**NEUROG3 (Neurogenin-3) in Homo sapiens [Q9Y4Z2]**

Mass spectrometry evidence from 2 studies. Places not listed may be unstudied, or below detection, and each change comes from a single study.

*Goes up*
- day 1 vs day 0 of doxycycline-induced NGN3 differentiation, in human NGN3-inducible iPSC-derived neurons (NGN3m line) differentiated in culture: quantified only in Day 1 (n=3)
- day 3 vs day 0 of doxycycline-induced NGN3 differentiation, in human NGN3-inducible iPSC-derived neurons (NGN3m line) differentiated in culture: quantified only in Day 3 (n=3)
- day 5 vs day 0 of doxycycline-induced NGN3 differentiation, in human NGN3-inducible iPSC-derived neurons (NGN3m line) differentiated in culture: quantified only in Day 5 (n=3)

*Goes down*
- compound T (48 h) vs DMSO, in human NCI-H660 cells: quantified only in H660 DMSO (n=3)